## Proteome of SARS-CoV-2-infected human A549-ACE2 lung cells treated with vehicle (1 to 265 of 4775)

A549 lung adenocarcinoma cells expressing the viral receptor ACE2 were pretreated with DMSO vehicle for 3 hours and then infected with SARS-CoV-2 (MOI 0.1). Whole-cell lysates were taken 24 hours after infection. These cells are the vehicle control for experiments testing the adenosine analogue tubercidin as an antiviral.

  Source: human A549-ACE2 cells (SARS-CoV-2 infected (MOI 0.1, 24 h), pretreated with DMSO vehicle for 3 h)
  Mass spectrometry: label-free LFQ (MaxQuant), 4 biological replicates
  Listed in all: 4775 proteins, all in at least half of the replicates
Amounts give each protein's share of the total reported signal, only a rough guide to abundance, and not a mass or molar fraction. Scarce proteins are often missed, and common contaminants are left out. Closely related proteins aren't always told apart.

rank	gene_name	name	organism	share (%)
1	KRT18	Keratin, type I cytoskeletal 18	Homo sapiens	2.5
2	KRT8	Keratin, type II cytoskeletal 8	Homo sapiens	2.4
3	ACTG1	Actin, cytoplasmic 2	Homo sapiens	1.8
4	ALDH1A1	Aldehyde dehydrogenase 1A1	Homo sapiens	1.8
5	VIM	Vimentin	Homo sapiens	1.6
6	PKM	Pyruvate kinase PKM	Homo sapiens	1.2
7	FLNA	Filamin-A	Homo sapiens	1.1
8	GAPDH	Glyceraldehyde-3-phosphate dehydrogenase	Homo sapiens	1.1
9	ENO1	Alpha-enolase	Homo sapiens	1.1
10	ANXA2/ANXA2P2	Annexin A2	Homo sapiens	1.1
11	HSPA8	Heat shock cognate 71 kDa protein	Homo sapiens	0.89
12	HSP90AA1	Heat shock protein HSP 90-alpha	Homo sapiens	0.86
13	ALDOA	Fructose-bisphosphate aldolase A	Homo sapiens	0.84
14	TKT	Transketolase	Homo sapiens	0.82
15	PLEC	Plectin	Homo sapiens	0.82
16	FLNB	Filamin-B	Homo sapiens	0.81
17	ANXA1	Annexin A1	Homo sapiens	0.78
18	AKR1B10	Aldo-keto reductase family 1 member B10	Homo sapiens	0.77
19	EEF1A1/EEF1A1P5	Elongation factor 1-alpha 1	Homo sapiens	0.73
20	G6PD	Glucose-6-phosphate 1-dehydrogenase	Homo sapiens	0.71
21	TUBA1B	Tubulin alpha-1B chain	Homo sapiens	0.69
22	LDHA	L-lactate dehydrogenase A chain	Homo sapiens	0.68
23	H4C1	Histone H4	Homo sapiens	0.65
24	AKR1C3	Aldo-keto reductase family 1 member C3	Homo sapiens	0.64
25	H2BC17/H2BC21/H2BC3/…	Histone H2B type 1-O	Homo sapiens	0.63
26	TPI1	Triosephosphate isomerase	Homo sapiens	0.63
27	AHNAK	Neuroblast differentiation-associated protein AHNAK	Homo sapiens	0.62
28	ACTN4	Alpha-actinin-4	Homo sapiens	0.6
29	UGDH	UDP-glucose 6-dehydrogenase	Homo sapiens	0.56
30	HSPD1	60 kDa heat shock protein, mitochondrial	Homo sapiens	0.55
31	YWHAZ	14-3-3 protein zeta/delta	Homo sapiens	0.53
32	PRDX1	Peroxiredoxin-1	Homo sapiens	0.51
33	TUBB4B	Tubulin beta-4B chain	Homo sapiens	0.5
34	ALDH3A1	Aldehyde dehydrogenase, dimeric NADP-preferring	Homo sapiens	0.5
35	EEF2	Elongation factor 2	Homo sapiens	0.5
36	PGD	6-phosphogluconate dehydrogenase, decarboxylating	Homo sapiens	0.48
37	LMNA	Prelamin-A/C	Homo sapiens	0.45
38	HSPA9	Stress-70 protein, mitochondrial	Homo sapiens	0.44
39	CFL1	Cofilin-1	Homo sapiens	0.43
40	LDHB	L-lactate dehydrogenase B chain	Homo sapiens	0.43
41	AKR1B1	Aldo-keto reductase family 1 member B1	Homo sapiens	0.43
42	NPM1	Nucleophosmin	Homo sapiens	0.42
43	PGK1	Phosphoglycerate kinase 1	Homo sapiens	0.41
44	KRT7	Keratin, type II cytoskeletal 7	Homo sapiens	0.41
45	PPIA	Peptidyl-prolyl cis-trans isomerase A	Homo sapiens	0.41
46	HSP90AB1	Heat shock protein HSP 90-beta	Homo sapiens	0.39
47	TXN	Thioredoxin	Homo sapiens	0.39
48	H1-2	Histone H1.2	Homo sapiens	0.35
49	NCL	Nucleolin	Homo sapiens	0.34
50	GPI	Glucose-6-phosphate isomerase	Homo sapiens	0.34
51	HSP90B1	Endoplasmin	Homo sapiens	0.33
52	PFN1	Profilin-1	Homo sapiens	0.33
53	FASN	Fatty acid synthase	Homo sapiens	0.32
54	HNRNPA2B1	Heterogeneous nuclear ribonucleoproteins A2/B1	Homo sapiens	0.31
55	HSPA5	Endoplasmic reticulum chaperone BiP	Homo sapiens	0.31
56	S100A6	Protein S100-A6	Homo sapiens	0.31
57	H3C1/H3-4/H3-5	Histone H3.1	Homo sapiens	0.3
58	HNRNPK	Heterogeneous nuclear ribonucleoprotein K	Homo sapiens	0.29
59	HSPA1A/HSPA1B	Heat shock 70 kDa protein 1A	Homo sapiens	0.29
60	VCP	Transitional endoplasmic reticulum ATPase	Homo sapiens	0.28
61	H2AX/H2AC1	Histone H2AX	Homo sapiens	0.27
62	MDH2	Malate dehydrogenase, mitochondrial	Homo sapiens	0.26
63	SLC25A5	ADP/ATP translocase 2	Homo sapiens	0.24
64	BASP1	Brain acid soluble protein 1	Homo sapiens	0.24
65	NME2	Nucleoside diphosphate kinase B	Homo sapiens	0.24
66	HNRNPU	Heterogeneous nuclear ribonucleoprotein U	Homo sapiens	0.23
67	CANX	Calnexin	Homo sapiens	0.23
68	NQO1	NAD(P)H dehydrogenase [quinone] 1	Homo sapiens	0.23
69	MYH9	Myosin-9	Homo sapiens	0.22
70	SPTAN1	Spectrin alpha chain, non-erythrocytic 1	Homo sapiens	0.22
71	ACLY	ATP-citrate synthase	Homo sapiens	0.22
72	TAGLN2	Transgelin-2	Homo sapiens	0.22
73	AKR1C1	Aldo-keto reductase family 1 member C1	Homo sapiens	0.21
74	HNRNPA1	Heterogeneous nuclear ribonucleoprotein A1	Homo sapiens	0.21
75	SPTBN1	Spectrin beta chain, non-erythrocytic 1	Homo sapiens	0.21
76	CLTC	Clathrin heavy chain 1	Homo sapiens	0.21
77	HSPB1	Heat shock protein beta-1	Homo sapiens	0.21
78	TMSB4X	Thymosin beta-4	Homo sapiens	0.21
79	ATP5F1B	ATP synthase F(1) complex subunit beta, mitochondrial	Homo sapiens	0.2
80	RPS27A/UBA52/UBB/…	Ubiquitin-ribosomal protein eS31 fusion protein	Homo sapiens	0.2
81	RPLP2	Large ribosomal subunit protein P2	Homo sapiens	0.2
82	MSN	Moesin	Homo sapiens	0.2
83	TLN1	Talin-1	Homo sapiens	0.2
84	TUBB	Tubulin beta chain	Homo sapiens	0.19
85	ATP5F1A	ATP synthase F(1) complex subunit alpha, mitochondrial	Homo sapiens	0.19
86	CALM3/CALM2/CALM1	Calmodulin-3	Homo sapiens	0.19
87	AHNAK2	Protein AHNAK2	Homo sapiens	0.19
88	P4HB	Protein disulfide-isomerase	Homo sapiens	0.19
89	TPM3	Tropomyosin alpha-3 chain	Homo sapiens	0.19
90	PCBP1	Poly(rC)-binding protein 1	Homo sapiens	0.18
91	H2AC20/H2AC18	Histone H2A type 2-C	Homo sapiens	0.18
92	VCL	Vinculin	Homo sapiens	0.18
93	DYNC1H1	Cytoplasmic dynein 1 heavy chain 1	Homo sapiens	0.18
94	LRPPRC	Leucine-rich PPR motif-containing protein, mitochondrial	Homo sapiens	0.18
95	STIP1	Stress-induced-phosphoprotein 1	Homo sapiens	0.17
96	CALR	Calreticulin	Homo sapiens	0.17
97	GSTP1	Glutathione S-transferase P	Homo sapiens	0.17
98	PDIA3	Protein disulfide-isomerase A3	Homo sapiens	0.17
99	RACK1	Small ribosomal subunit protein RACK1	Homo sapiens	0.16
100	ANXA4	Annexin A4	Homo sapiens	0.16
101	TALDO1	Transaldolase	Homo sapiens	0.16
102	CCT2	T-complex protein 1 subunit beta	Homo sapiens	0.16
103	S100A4	Protein S100-A4	Homo sapiens	0.16
104	ANXA5	Annexin A5	Homo sapiens	0.16
105	RPLP0/RPLP0P6	Large ribosomal subunit protein uL10	Homo sapiens	0.16
106	HNRNPM	Heterogeneous nuclear ribonucleoprotein M	Homo sapiens	0.16
107	CCT8	T-complex protein 1 subunit theta	Homo sapiens	0.16
108	MAP1B	Microtubule-associated protein 1B	Homo sapiens	0.15
109	RPS3A	Small ribosomal subunit protein eS1	Homo sapiens	0.15
110	EEF1G	Elongation factor 1-gamma	Homo sapiens	0.15
111	S100A11	Protein S100-A11	Homo sapiens	0.15
112	YWHAE	14-3-3 protein epsilon	Homo sapiens	0.15
113	MYOF	Myoferlin	Homo sapiens	0.15
114	LGALS1	Galectin-1	Homo sapiens	0.15
115	RPS19	Small ribosomal subunit protein eS19	Homo sapiens	0.15
116	UBA1	Ubiquitin-like modifier-activating enzyme 1	Homo sapiens	0.15
117	VDAC1	Non-selective voltage-gated ion channel VDAC1	Homo sapiens	0.15
118	TGM2	Protein-glutamine gamma-glutamyltransferase 2	Homo sapiens	0.15
119	PRKDC	DNA-dependent protein kinase catalytic subunit	Homo sapiens	0.15
120	YBX1	Y-box-binding protein 1	Homo sapiens	0.14
121	HSPA4	Heat shock 70 kDa protein 4	Homo sapiens	0.14
122	MTHFD1	C-1-tetrahydrofolate synthase, cytoplasmic	Homo sapiens	0.14
123	EZR	Ezrin	Homo sapiens	0.14
124	VDAC2	Non-selective voltage-gated ion channel VDAC2	Homo sapiens	0.14
125	IQGAP1	Ras GTPase-activating-like protein IQGAP1	Homo sapiens	0.14
126	PABPC1/PABPC3	Polyadenylate-binding protein 1	Homo sapiens	0.14
127	SLC3A2	Amino acid transporter heavy chain SLC3A2	Homo sapiens	0.14
128	EIF4A1	Eukaryotic initiation factor 4A-I	Homo sapiens	0.14
129	RPS4X	Small ribosomal subunit protein eS4, X isoform	Homo sapiens	0.13
130	HSPE1	10 kDa heat shock protein, mitochondrial	Homo sapiens	0.13
131	SFPQ	Splicing factor, proline- and glutamine-rich	Homo sapiens	0.13
132	DPYSL2	Dihydropyrimidinase-related protein 2	Homo sapiens	0.13
133	PLS3	Plastin-3	Homo sapiens	0.13
134	RPL8	Large ribosomal subunit protein uL2	Homo sapiens	0.13
135	AARS1	Alanine--tRNA ligase, cytoplasmic	Homo sapiens	0.13
136	EEF1D	Elongation factor 1-delta	Homo sapiens	0.13
137	PYGB	Glycogen phosphorylase, brain form	Homo sapiens	0.12
138	EIF5A/EIF5AL1	Eukaryotic translation initiation factor 5A-1	Homo sapiens	0.12
139	DDX5	Probable ATP-dependent RNA helicase DDX5	Homo sapiens	0.12
140	CCT3	T-complex protein 1 subunit gamma	Homo sapiens	0.12
141	PA2G4	Proliferation-associated protein 2G4	Homo sapiens	0.12
142	CCT4	T-complex protein 1 subunit delta	Homo sapiens	0.12
143	LASP1	LIM and SH3 domain protein 1	Homo sapiens	0.12
144	RPSA	Small ribosomal subunit protein uS2	Homo sapiens	0.12
145	PTBP1	Polypyrimidine tract-binding protein 1	Homo sapiens	0.12
146	SYNCRIP	Heterogeneous nuclear ribonucleoprotein Q	Homo sapiens	0.12
147	YWHAQ	14-3-3 protein theta	Homo sapiens	0.12
148	HNRNPC	Heterogeneous nuclear ribonucleoproteins C1/C2	Homo sapiens	0.12
149	UCHL1	Ubiquitin carboxyl-terminal hydrolase isozyme L1	Homo sapiens	0.12
150	AHCY	Adenosylhomocysteinase	Homo sapiens	0.11
151	EPRS1	Bifunctional glutamate/proline--tRNA ligase	Homo sapiens	0.11
152	N	Nucleoprotein	Severe acute respiratory syndrome coronavirus 2	0.11
153	SFN	14-3-3 protein sigma	Homo sapiens	0.11
154	YWHAB	14-3-3 protein beta/alpha	Homo sapiens	0.11
155	DHX9	ATP-dependent RNA helicase A	Homo sapiens	0.11
156	ETFA	Electron transfer flavoprotein subunit alpha, mitochondrial	Homo sapiens	0.11
157	PHB1	Prohibitin 1	Homo sapiens	0.11
158	SQSTM1	Sequestosome-1	Homo sapiens	0.11
159	MDH1	Malate dehydrogenase, cytoplasmic	Homo sapiens	0.11
160	TXNRD1	Thioredoxin reductase 1, cytoplasmic	Homo sapiens	0.11
161	GDI2	Rab GDP dissociation inhibitor beta	Homo sapiens	0.11
162	FKBP4	Peptidyl-prolyl cis-trans isomerase FKBP4	Homo sapiens	0.11
163	HNRNPH1	Heterogeneous nuclear ribonucleoprotein H	Homo sapiens	0.11
164	RPL4	Large ribosomal subunit protein uL4	Homo sapiens	0.11
165	PGAM1	Phosphoglycerate mutase 1	Homo sapiens	0.11
166	CCT6A	T-complex protein 1 subunit zeta	Homo sapiens	0.11
167	RAN	GTP-binding nuclear protein Ran	Homo sapiens	0.11
168	DDX3X	ATP-dependent RNA helicase DDX3X	Homo sapiens	0.11
169	PHB2	Prohibitin-2	Homo sapiens	0.11
170	CAST	Calpastatin	Homo sapiens	0.1
171	CSE1L	Exportin-2	Homo sapiens	0.1
172	CLIC1	Chloride intracellular channel protein 1	Homo sapiens	0.1
173	HADHA	Trifunctional enzyme subunit alpha, mitochondrial	Homo sapiens	0.1
174	RPL17	Large ribosomal subunit protein uL22	Homo sapiens	0.1
175	PCNA	Proliferating cell nuclear antigen	Homo sapiens	0.1
176	ATP2A2	Sarcoplasmic/endoplasmic reticulum calcium ATPase 2	Homo sapiens	0.099
177	PRDX6	Peroxiredoxin-6	Homo sapiens	0.099
178	KPNB1	Importin subunit beta-1	Homo sapiens	0.098
179	YWHAG	14-3-3 protein gamma	Homo sapiens	0.098
180	ACTN1	Alpha-actinin-1	Homo sapiens	0.097
181	CCT5	T-complex protein 1 subunit epsilon	Homo sapiens	0.097
182	GOT2	Aspartate aminotransferase, mitochondrial	Homo sapiens	0.096
183	PPIB	Peptidyl-prolyl cis-trans isomerase B	Homo sapiens	0.095
184	RNH1	Ribonuclease inhibitor	Homo sapiens	0.095
185	RPS3	Small ribosomal subunit protein uS3	Homo sapiens	0.095
186	HSPH1	Heat shock protein 105 kDa	Homo sapiens	0.094
187	PDIA4	Protein disulfide-isomerase A4	Homo sapiens	0.094
188	CAP1	Adenylyl cyclase-associated protein 1	Homo sapiens	0.093
189	ACTC1/ACTA2/ACTG2/…	Actin, alpha cardiac muscle 1	Homo sapiens	0.093
190	PDCD6IP	Programmed cell death 6-interacting protein	Homo sapiens	0.092
191	NONO	Non-POU domain-containing octamer-binding protein	Homo sapiens	0.092
192	RPS2	Small ribosomal subunit protein uS5	Homo sapiens	0.092
193	RPS13	Small ribosomal subunit protein uS15	Homo sapiens	0.092
194	PPP2R1A	Serine/threonine-protein phosphatase 2A 65 kDa regulatory subunit A alpha isoform	Homo sapiens	0.091
195	C1QBP	Complement component 1 Q subcomponent-binding protein, mitochondrial	Homo sapiens	0.091
196	PTMA	Prothymosin alpha	Homo sapiens	0.091
197	SERBP1	SERPINE1 mRNA-binding protein 1	Homo sapiens	0.091
198	RPS14	Small ribosomal subunit protein uS11	Homo sapiens	0.09
199	RBMX	RNA-binding motif protein, X chromosome	Homo sapiens	0.09
200	ILF3	Interleukin enhancer-binding factor 3	Homo sapiens	0.089
201	SET/SETSIP	Protein SET	Homo sapiens	0.089
202	RPS18	Small ribosomal subunit protein uS13	Homo sapiens	0.088
203	RRBP1	Ribosome-binding protein 1	Homo sapiens	0.088
204	ATIC	Bifunctional purine biosynthesis protein ATIC	Homo sapiens	0.088
205	SND1	Staphylococcal nuclease domain-containing protein 1	Homo sapiens	0.088
206	CCT7	T-complex protein 1 subunit eta	Homo sapiens	0.087
207	CSTB	Cystatin-B	Homo sapiens	0.087
208	IDH1	Isocitrate dehydrogenase [NADP] cytoplasmic	Homo sapiens	0.086
209	MATR3	Matrin-3	Homo sapiens	0.086
210	RPL6	Large ribosomal subunit protein eL6	Homo sapiens	0.086
211	RPL23	Large ribosomal subunit protein uL14	Homo sapiens	0.086
212	HNRNPL	Heterogeneous nuclear ribonucleoprotein L	Homo sapiens	0.085
213	PARK7	Parkinson disease protein 7	Homo sapiens	0.085
214	PRDX5	Peroxiredoxin-5, mitochondrial	Homo sapiens	0.085
215	PTGES3	Prostaglandin E synthase 3	Homo sapiens	0.084
216	TUFM	Elongation factor Tu, mitochondrial	Homo sapiens	0.084
217	TRIM28	Transcription intermediary factor 1-beta	Homo sapiens	0.083
218	RPL3	Large ribosomal subunit protein uL3	Homo sapiens	0.083
219	ITGB1	Integrin beta-1	Homo sapiens	0.083
220	KYNU	Kynureninase	Homo sapiens	0.081
221	RPLP1	Large ribosomal subunit protein P1	Homo sapiens	0.079
222	RPL13	Large ribosomal subunit protein eL13	Homo sapiens	0.079
223	RPL7A	Large ribosomal subunit protein eL8	Homo sapiens	0.079
224	RPS6	Small ribosomal subunit protein eS6	Homo sapiens	0.079
225	HNRNPA0	Heterogeneous nuclear ribonucleoprotein A0	Homo sapiens	0.079
226	PDIA6	Protein disulfide-isomerase A6	Homo sapiens	0.078
227	LMNB1	Lamin-B1	Homo sapiens	0.078
228	RPS8	Small ribosomal subunit protein eS8	Homo sapiens	0.078
229	TCP1	T-complex protein 1 subunit alpha	Homo sapiens	0.077
230	AGR2	Anterior gradient protein 2 homolog	Homo sapiens	0.076
231	FSCN1	Fascin	Homo sapiens	0.076
232	RPS5	Small ribosomal subunit protein uS7	Homo sapiens	0.075
233	RPL10A	Large ribosomal subunit protein uL1	Homo sapiens	0.075
234	MVP	Major vault protein	Homo sapiens	0.075
235	IMMT	MICOS complex subunit MIC60	Homo sapiens	0.075
236	RAB1A	Ras-related protein Rab-1A	Homo sapiens	0.074
237	HNRNPD	Heterogeneous nuclear ribonucleoprotein D0	Homo sapiens	0.074
238	APEX1	DNA repair nuclease/redox regulator APEX1	Homo sapiens	0.073
239	DSTN	Destrin	Homo sapiens	0.073
240	S100A10	Protein S100-A10	Homo sapiens	0.073
241	HDGF	Hepatoma-derived growth factor	Homo sapiens	0.072
242	GANAB	Neutral alpha-glucosidase AB	Homo sapiens	0.072
243	RPL12	Large ribosomal subunit protein uL11	Homo sapiens	0.072
244	KHSRP	Far upstream element-binding protein 2	Homo sapiens	0.071
245	TPM4	Tropomyosin alpha-4 chain	Homo sapiens	0.071
246	DNM1	Dynamin-1	Homo sapiens	0.071
247	RPL11	Large ribosomal subunit protein uL5	Homo sapiens	0.07
248	GSR	Glutathione reductase, mitochondrial	Homo sapiens	0.07
249	RPS28	Small ribosomal subunit protein eS28	Homo sapiens	0.07
250	XRCC6	X-ray repair cross-complementing protein 6	Homo sapiens	0.069
251	CBR1	Carbonyl reductase [NADPH] 1	Homo sapiens	0.069
252	RPS25	Small ribosomal subunit protein eS25	Homo sapiens	0.068
253	TARS1	Threonine--tRNA ligase 1, cytoplasmic	Homo sapiens	0.067
254	RPL19	Large ribosomal subunit protein eL19	Homo sapiens	0.067
255	CTTN	Src substrate cortactin	Homo sapiens	0.067
256	ASPH	Aspartyl/asparaginyl beta-hydroxylase	Homo sapiens	0.066
257	GCN1	Stalled ribosome sensor GCN1	Homo sapiens	0.066
258	RPL18	Large ribosomal subunit protein eL18	Homo sapiens	0.066
259	COTL1	Coactosin-like protein	Homo sapiens	0.065
260	DDX21	Nucleolar RNA helicase 2	Homo sapiens	0.065
261	EIF4G1	Eukaryotic translation initiation factor 4 gamma 1	Homo sapiens	0.065
262	BLVRB	Flavin reductase (NADPH)	Homo sapiens	0.065
263	PCBP2	Poly(rC)-binding protein 2	Homo sapiens	0.065
264	AIFM1	Apoptosis-inducing factor 1, mitochondrial	Homo sapiens	0.064
265	CLTA	Clathrin light chain A	Homo sapiens	0.064

The most abundant proteins are keratins 8 and 18, actin, vimentin and glycolytic enzymes. NRF2 target enzymes such as AKR1B10, AKR1C3, ALDH1A1, ALDH3A1 and G6PD are also prominent, as expected for KEAP1-mutant A549 cells. No viral protein is among the most abundant proteins at this low multiplicity of infection.